Title: TG 18:1_17:1_20:3

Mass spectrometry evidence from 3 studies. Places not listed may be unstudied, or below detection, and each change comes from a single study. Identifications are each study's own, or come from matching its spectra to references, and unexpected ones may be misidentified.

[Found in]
MIA PaCa-2 cells (Homo sapiens): 1 study
bone marrow-derived macrophages (Mus musculus): 1 study

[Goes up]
LPS plus IFNγ vs untreated — bone marrow-derived macrophages from mice — 6.1-fold (n=4)
3 days after induction of differentiation vs preadipocytes — primary human subcutaneous white preadipocytes expanded in culture and differentiated into adipocytes — 2.7-fold (n=3)